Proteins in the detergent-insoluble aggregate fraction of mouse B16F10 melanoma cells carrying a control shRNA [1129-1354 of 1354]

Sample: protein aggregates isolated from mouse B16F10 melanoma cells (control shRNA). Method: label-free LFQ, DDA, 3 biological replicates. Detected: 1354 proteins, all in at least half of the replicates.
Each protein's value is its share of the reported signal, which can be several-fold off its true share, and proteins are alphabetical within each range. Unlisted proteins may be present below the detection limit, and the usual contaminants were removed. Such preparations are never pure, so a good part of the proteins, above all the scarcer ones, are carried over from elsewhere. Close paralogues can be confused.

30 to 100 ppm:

| gene | protein | annotated in |
| --- | --- | --- |
| Abhd15 | Protein ABHD15 | secreted |
| Acads | Short-chain specific acyl-CoA dehydrogenase, mitochondrial | mitochondrion |
| Adam9 | Disintegrin and metalloproteinase domain-containing protein 9 | cell membrane |
| Afg3l2 | Mitochondrial inner membrane m-AAA protease component AFG3L2 | mitochondrion |
| Agps | Alkyldihydroxyacetonephosphate synthase, peroxisomal | peroxisome |
| Ankrd17 | Ankyrin repeat domain-containing protein 17 | cytoplasm and nucleus |
| Anxa5 | Annexin A5 |  |
| Anxa6 | Annexin A6 | cytoplasm and melanosome |
| Ap3s1 | AP-3 complex subunit sigma-1 | Golgi and cytoplasmic vesicle membrane |
| Apex1 | DNA repair nuclease/redox regulator APEX1 | nucleus and nucleolus |
| Atad3a | ATPase family AAA domain-containing protein 3A | mitochondrion |
| Atp6ap1 | V-type proton ATPase subunit S1 | endoplasmic reticulum and cytoplasmic vesicle |
| Atp6v1g1 | V-type proton ATPase subunit G 1 | apical cell membrane |
| Bbs4 | BBSome complex member BBS4 | cytoplasm and cytoskeleton |
| Bop1 | Ribosome biogenesis protein BOP1 | nucleus and nucleolus |
| Brix1 | Ribosome biogenesis protein BRX1 homolog | nucleus and nucleolus |
| Brk1 | Protein BRICK1 | cytoplasm and cytoskeleton |
| Bzw2 | eIF5-mimic protein 1 | cytoplasm |
| Calr | Calreticulin | endoplasmic reticulum and cytoplasm |
| Cdc73 | Parafibromin | nucleus |
| Chd1 | Chromodomain-helicase-DNA-binding protein 1 | nucleus and cytoplasm |
| Chlsn | Cholesin | secreted |
| Clasp2 | CLIP-associating protein 2 | cytoplasm and cytoskeleton |
| Cnot1 | CCR4-NOT transcription complex subunit 1 | cytoplasm and p-body |
| Ctnna1 | Catenin alpha-1 | cytoplasm and cytoskeleton |
| Ctr9 | RNA polymerase-associated protein CTR9 homolog | nucleus |
| Cul3 | Cullin-3 | nucleus and Golgi |
| Cyp39a1 | 24-hydroxycholesterol 7-alpha-hydroxylase | endoplasmic reticulum and microsome membrane |
| Dcaf7 | DDB1- and CUL4-associated factor 7 | cytoplasm and nucleus |
| Dhx29 | ATP-dependent RNA helicase DHX29 | cytoplasm |
| Dkc1 | H/ACA ribonucleoprotein complex subunit DKC1 | nucleus and nucleolus |
| Dlst | Dihydrolipoyllysine-residue succinyltransferase component of 2-oxoglutarate dehydrogenase complex, mitochondrial | mitochondrion and nucleus |
| Dnajc30 | DnaJ homolog subfamily C member 30, mitochondrial | mitochondrion |
| Eftud2 | 116 kDa U5 small nuclear ribonucleoprotein component | nucleus |
| Eif4enif1 | Eukaryotic translation initiation factor 4E transporter | cytoplasm and nucleus |
| Epb41l2 | Band 4.1-like protein 2 | cytoplasm and cytoskeleton |
| Exoc1 | Exocyst complex component 1 | midbody and midbody ring |
| Fam50a | Protein FAM50A | nucleus |
| G6pdx | Glucose-6-phosphate 1-dehydrogenase X | cytoplasm and cytosol |
| Ggcx | Vitamin K-dependent gamma-carboxylase | endoplasmic reticulum |
| Gtpbp2 | GTP-binding protein 2 |  |
| Guf1 | Translation factor Guf1, mitochondrial | mitochondrion |
| Hnrnpdl | Heterogeneous nuclear ribonucleoprotein D-like | nucleus and cytoplasm |
| Hspa1a/Hspa1b | Heat shock 70 kDa protein 1A | cytoplasm and nucleus |
| Hspa4 | Heat shock 70 kDa protein 4 | cytoplasm |
| Hypk | Huntingtin-interacting protein K | nucleus and cytoplasm |
| Idh3a | Isocitrate dehydrogenase [NAD] subunit alpha, mitochondrial | mitochondrion |
| Ift81 | Intraflagellar transport protein 81 homolog | cell projection and cilium |
| Lsg1 | Large subunit GTPase 1 homolog | cytoplasm and endoplasmic reticulum |
| Luc7l3 | Luc7-like protein 3 | nucleus |
| Man1a2 | Mannosyl-oligosaccharide 1,2-alpha-mannosidase IB | Golgi |
| Manea | Glycoprotein endo-alpha-1,2-mannosidase | Golgi |
| Map4k4 | Mitogen-activated protein kinase kinase kinase kinase 4 | cytoplasm |
| Map4k5 | Mitogen-activated protein kinase kinase kinase kinase 5 | cytoplasm |
| Mcat | Malonyl-CoA-acyl carrier protein transacylase, mitochondrial | mitochondrion |
| Metap1 | Methionine aminopeptidase 1 | cytoplasm |
| Mfsd5 | Molybdate-anion transporter | cell membrane |
| Mib2 | E3 ubiquitin-protein ligase MIB2 | cytoplasm and endosome |
| Mrpl39 | Large ribosomal subunit protein mL39 | mitochondrion |
| Mrps31 | Small ribosomal subunit protein mS31 | mitochondrion |
| Mtnd4 | NADH-ubiquinone oxidoreductase chain 4 | mitochondrion |
| Naa25 | N-alpha-acetyltransferase 25, NatB auxiliary subunit | cytoplasm |
| Napa | Alpha-soluble NSF attachment protein | cell membrane |
| Ndufb7 | NADH dehydrogenase [ubiquinone] 1 beta subcomplex subunit 7 | mitochondrion |
| Ndufs1 | NADH-ubiquinone oxidoreductase 75 kDa subunit, mitochondrial | mitochondrion |
| Ndufs3 | NADH dehydrogenase [ubiquinone] iron-sulfur protein 3, mitochondrial | mitochondrion |
| Ndufv1 | NADH dehydrogenase [ubiquinone] flavoprotein 1, mitochondrial | mitochondrion |
| Nploc4 | Nuclear protein localization protein 4 homolog | cytoplasm and cytosol |
| Nup214 | Nuclear pore complex protein Nup214 | nucleus and nuclear pore complex |
| Nup93 | Nuclear pore complex protein Nup93 | nucleus and nuclear pore complex |
| Ola1 | Obg-like ATPase 1 | cytoplasm and nucleus |
| Paf1 | RNA polymerase II-associated factor 1 homolog | nucleus |
| Parp3 | Protein mono-ADP-ribosyltransferase PARP3 | nucleus and chromosome |
| Pcnt | Pericentrin | cytoplasm and cytoskeleton |
| Pdcd6ip | Programmed cell death 6-interacting protein | cytoplasm and cytosol |
| Pebp1 | Phosphatidylethanolamine-binding protein 1 | cytoplasm |
| Pelo | Protein pelota homolog | cytoplasm |
| Pex12 | Peroxisome assembly protein 12 | peroxisome |
| Pgd | 6-phosphogluconate dehydrogenase, decarboxylating | cytoplasm |
| Phldb1 | Pleckstrin homology-like domain family B member 1 |  |
| Pnpt1 | Polyribonucleotide nucleotidyltransferase 1, mitochondrial | cytoplasm and mitochondrion |
| Polrmt | DNA-directed RNA polymerase, mitochondrial | mitochondrion |
| Pomk | Protein O-mannose kinase | endoplasmic reticulum |
| Prkcq | Protein kinase C theta type | cytoplasm and cell membrane |
| Psat1 | Phosphoserine aminotransferase |  |
| Psmc5 | 26S proteasome regulatory subunit 8 | cytoplasm and nucleus |
| Ptcd3 | Small ribosomal subunit protein mS39 | mitochondrion |
| Ptk2 | Focal adhesion kinase 1 | cell junction and focal adhesion |
| Pum2 | Pumilio homolog 2 | cytoplasm and cytoplasmic granule |
| Rap2b/Rap2c/Rap2a | Ras-related protein Rap-2b | recycling endosome membrane |
| Rfc1 | Replication factor C subunit 1 | nucleus |
| RtcA | RNA 3'-terminal phosphate cyclase | nucleus and nucleoplasm |
| Ruvbl1 | RuvB-like 1 | nucleus and nucleoplasm |
| Sars1 | Serine--tRNA ligase, cytoplasmic | cytoplasm and nucleus |
| Sdf2l1 | Stromal cell-derived factor 2-like protein 1 | endoplasmic reticulum |
| Sec31a | Protein transport protein Sec31A | cytoplasm and cytoplasmic vesicle |
| Slc30a7 | Zinc transporter 7 | Golgi and cytoplasmic vesicle |
| Snx3 | Sorting nexin-3 | early endosome and cytoplasmic vesicle |
| St13 | Hsc70-interacting protein | cytoplasm |
| Stam2 | Signal transducing adapter molecule 2 | cytoplasm and early endosome membrane |
| Stx8 | Syntaxin-8 | membrane |
| Tamm41 | Phosphatidate cytidylyltransferase, mitochondrial | mitochondrion |
| Tanc1 | Protein TANC1 | postsynaptic density |
| Tbk1 | Serine/threonine-protein kinase TBK1 | cytoplasm |
| Tcaf1 | TRPM8 channel-associated factor 1 | cell membrane |
| Tm9sf1 | Transmembrane 9 superfamily member 1 | lysosome and cytoplasmic vesicle |
| Tomm40 | Mitochondrial import receptor subunit TOM40 homolog | mitochondrion |
| Trim26 | Tripartite motif-containing protein 26 | cytoplasm and nucleus |
| Ubxn4 | UBX domain-containing protein 4 | endoplasmic reticulum and nucleus |
| Uggt1 | UDP-glucose:glycoprotein glucosyltransferase 1 | endoplasmic reticulum |
| Usp9x | Ubiquitin carboxyl-terminal hydrolase 9X | cytoplasm and cytosol |
| Vps16 | Vacuolar protein sorting-associated protein 16 homolog | late endosome membrane and lysosome |
| Vps39 | Vam6/Vps39-like protein | cytoplasm and lysosome |
| Wdr48 | WD repeat-containing protein 48 | nucleus and cytoplasm |
| Wdr6 | tRNA (34-2'-O)-methyltransferase regulator WDR6 | cytoplasm |
| Xpo1 | Exportin-1 | cytoplasm and nucleus |
| Xrn2 | 5'-3' exoribonuclease 2 | nucleus and nucleolus |
| Yipf5 | Protein YIPF5 | Golgi and cytoplasmic vesicle |
| Zdhhc21 | Palmitoyltransferase ZDHHC21 | Golgi and cell membrane |

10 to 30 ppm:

| gene | description | annotated in |
| --- | --- | --- |
| Abcb7 | Iron-sulfur clusters transporter ABCB7, mitochondrial | mitochondrion |
| Acadl | Long-chain specific acyl-CoA dehydrogenase, mitochondrial | mitochondrion |
| Adsl | Adenylosuccinate lyase |  |
| Afdn | Afadin | cell junction and adherens junction |
| Aldh18a1 | Delta-1-pyrroline-5-carboxylate synthase | mitochondrion |
| Aldh1l2 | Mitochondrial 10-formyltetrahydrofolate dehydrogenase | mitochondrion |
| Anxa2 | Annexin A2 | secreted and extracellular space |
| Arhgdib | Rho GDP-dissociation inhibitor 2 | cytoplasm and cytosol |
| Camk2g | Calcium/calmodulin-dependent protein kinase type II subunit gamma | sarcoplasmic reticulum membrane |
| Cd2ap | CD2-associated protein | cytoplasm and cytoskeleton |
| Cdk11b | Cyclin-dependent kinase 11B |  |
| Cep135 | Centrosomal protein of 135 kDa | cytoplasm and cytoskeleton |
| Cep152 | Centrosomal protein of 152 kDa | cytoplasm and cytoskeleton |
| Chsy3 | Chondroitin sulfate synthase 3 | Golgi |
| Coro7 | Coronin-7 | Golgi and cytoplasmic vesicle |
| Cpsf7 | Cleavage and polyadenylation specificity factor subunit 7 | nucleus and cytoplasm |
| Cspp1 | Centrosome and spindle pole associated protein 1 | cytoplasm and cytoskeleton |
| Cstpp1 | Centriolar satellite-associated tubulin polyglutamylase complex regulator 1 | cytoplasm and cytoskeleton |
| Cul7 | Cullin-7 | cytoplasm and cytoskeleton |
| Dapk3 | Death-associated protein kinase 3 | nucleus and pml body |
| Dip2a | Disco-interacting protein 2 homolog A | cell membrane and mitochondrion |
| Edc3 | Enhancer of mRNA-decapping protein 3 | cytoplasm and p-body |
| Eloa | Elongin-A | nucleus |
| Eps8 | Epidermal growth factor receptor kinase substrate 8 | cytoplasm and cell cortex |
| Etfb | Electron transfer flavoprotein subunit beta | mitochondrion |
| Fabp5 | Fatty acid-binding protein 5 | cytoplasm and nucleus |
| Farp1 | FERM, ARHGEF and pleckstrin domain-containing protein 1 | cell membrane and synapse |
| Fmnl3/Fmnl2 | Formin-like protein 3 | cytoplasm and cell membrane |
| Fundc1 | FUN14 domain-containing protein 1 | mitochondrion |
| Gak | Cyclin-G-associated kinase | cytoplasm and perinuclear region |
| Gcn1 | Stalled ribosome sensor GCN1 | cytoplasm |
| Gemin5 | Gem-associated protein 5 | nucleus and nucleoplasm |
| Gnl3 | Guanine nucleotide-binding protein-like 3 | nucleus and nucleolus |
| Gtf2e2 | General transcription factor IIE subunit 2 | nucleus |
| Hadh | Hydroxyacyl-coenzyme A dehydrogenase, mitochondrial | mitochondrion and nucleus |
| Hnrnph2 | Heterogeneous nuclear ribonucleoprotein H2 | nucleus and nucleoplasm |
| Hsd17b10 | 3-hydroxyacyl-CoA dehydrogenase type-2 | mitochondrion |
| Hsdl2 | Hydroxysteroid dehydrogenase-like protein 2 | peroxisome and mitochondrion |
| Ikbip | Inhibitor of nuclear factor kappa-B kinase-interacting protein | endoplasmic reticulum |
| Ipo5 | Importin-5 | cytoplasm and nucleus |
| Kif2a | Kinesin-like protein KIF2A | cytoplasm and cytoskeleton |
| Larp4b | La-related protein 4B | cytoplasm and cytosol |
| Lig3 | DNA ligase 3 | nucleus |
| Lima1 | LIM domain and actin-binding protein 1 | cytoplasm and cell junction |
| Lrpprc | Leucine-rich PPR motif-containing protein, mitochondrial | mitochondrion and nucleus |
| Man2a1 | Alpha-mannosidase 2 | Golgi |
| Man2c1 | Alpha-mannosidase 2C1 | cytoplasm |
| Micos13 | MICOS complex subunit MIC13 | mitochondrion |
| Mospd3 | Motile sperm domain-containing protein 3 | membrane |
| Mrpl4 | Large ribosomal subunit protein uL4m | mitochondrion |
| Mrps17 | Small ribosomal subunit protein uS17m | mitochondrion |
| Mrps23 | Small ribosomal subunit protein mS23 | mitochondrion |
| Mybbp1a | Myb-binding protein 1A | nucleus and nucleolus |
| Ncapd2 | Condensin complex subunit 1 | nucleus and cytoplasm |
| Nmnat1 | Nicotinamide/nicotinic acid mononucleotide adenylyltransferase 1 | nucleus and cytoplasm |
| Nsun2 | RNA cytosine C(5)-methyltransferase NSUN2 | nucleus and nucleolus |
| Nup188 | Nucleoporin NUP188 | nucleus and nuclear pore complex |
| Ogdh | 2-oxoglutarate dehydrogenase complex component E1 | mitochondrion and nucleus |
| Pak1ip1 | p21-activated protein kinase-interacting protein 1 | nucleus and nucleolus |
| Pik3c2a | Phosphatidylinositol 4-phosphate 3-kinase C2 domain-containing subunit alpha | cell membrane and cytoplasmic vesicle |
| Ppid | Peptidyl-prolyl cis-trans isomerase D | cytoplasm and nucleus |
| Ppp2r2a/Ppp2r2d | Serine/threonine-protein phosphatase 2A 55 kDa regulatory subunit B alpha isoform |  |
| Prpf8 | Pre-mRNA-processing-splicing factor 8 | nucleus |
| Prrc2c | Protein PRRC2C | cytoplasm and stress granule |
| Psmd14 | 26S proteasome non-ATPase regulatory subunit 14 |  |
| Pwp1 | Periodic tryptophan protein 1 homolog | nucleus and nucleolus |
| Q3U6N9 | UPF0488 protein C8orf33 homolog |  |
| Rab14 | Ras-related protein Rab-14 | recycling endosome and early endosome membrane |
| Rab34 | Ras-related protein Rab-34 | cytoplasm and Golgi |
| Rab35 | Ras-related protein Rab-35 | cell membrane and membrane |
| Rasa3 | Ras GTPase-activating protein 3 |  |
| Rfc3 | Replication factor C subunit 3 | nucleus |
| Sdha | Succinate dehydrogenase [ubiquinone] flavoprotein subunit, mitochondrial | mitochondrion |
| Sh3gl1 | Endophilin-A2 | cytoplasm and early endosome membrane |
| Shoc2 | Leucine-rich repeat protein SHOC-2 | cytoplasm and nucleus |
| Skic8 | Superkiller complex protein 8 | nucleus and cytoplasm |
| Slc25a24 | Mitochondrial adenyl nucleotide antiporter SLC25A24 | mitochondrion |
| Spata6 | Spermatogenesis-associated protein 6 | secreted and cell projection |
| Sptlc1 | Serine palmitoyltransferase 1 | endoplasmic reticulum |
| Srrt | Serrate RNA effector molecule homolog | nucleus and nucleoplasm |
| Stx16 | Syntaxin-16 | Golgi |
| Swap70 | Switch-associated protein 70 | cytoplasm and cell membrane |
| Tecpr1 | Tectonin beta-propeller repeat-containing protein 1 | cytoplasmic vesicle and autophagosome membrane |
| Tjp1 | Tight junction protein 1 | cell membrane and cell junction |
| Tom1 | Target of Myb1 membrane trafficking protein | cytoplasm and endosome membrane |
| Tom1l2 | TOM1-like protein 2 |  |
| Tomm70 | Mitochondrial import receptor subunit TOM70 | mitochondrion |
| Tor4a | Torsin-4A | membrane |
| Trap1 | Heat shock protein 75 kDa, mitochondrial | mitochondrion |
| Trim56 | E3 ubiquitin-protein ligase TRIM56 | cytoplasm |
| Trmt1l | tRNA (guanine(27)-N(2))-dimethyltransferase | nucleus and nucleolus |
| Twf1 | Twinfilin-1 | cytoplasm and cytoskeleton |
| Ube2j1 | Ubiquitin-conjugating enzyme E2 J1 | endoplasmic reticulum |
| Ugp2 | UTP--glucose-1-phosphate uridylyltransferase | cytoplasm |
| Usp39 | Ubiquitin carboxyl-terminal hydrolase 39 | nucleus |
| Vps13c | Intermembrane lipid transfer protein VPS13C | mitochondrion and lipid droplet |
| Vps37c | Vacuolar protein sorting-associated protein 37C | late endosome membrane |
| Xpo5 | Exportin-5 | nucleus and cytoplasm |
| Yars1 | Tyrosine--tRNA ligase, cytoplasmic | cytoplasm and nucleus |
| Znf598 | E3 ubiquitin-protein ligase ZNF598 | cytoplasm and cytosol |

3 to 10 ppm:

| gene name | protein | annotated in |
| --- | --- | --- |
| Clasp1 | CLIP-associating protein 1 | cytoplasm and cytoskeleton |
| Gnas | Guanine nucleotide-binding protein G(s) subunit alpha isoforms short | cell membrane |
| Mtrex | Exosome RNA helicase MTR4 | nucleus and nucleoplasm |
| Myo1e | Unconventional myosin-Ie | cytoplasm and cell junction |
| Plcb3 | 1-phosphatidylinositol 4,5-bisphosphate phosphodiesterase beta-3 | cytoplasm and membrane |

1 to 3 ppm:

| gene name | name | annotated in |
| --- | --- | --- |
| Cops7a | COP9 signalosome complex subunit 7a | cytoplasm and nucleus |
| Parp9 | Protein mono-ADP-ribosyltransferase PARP9 | cytoplasm and cytosol |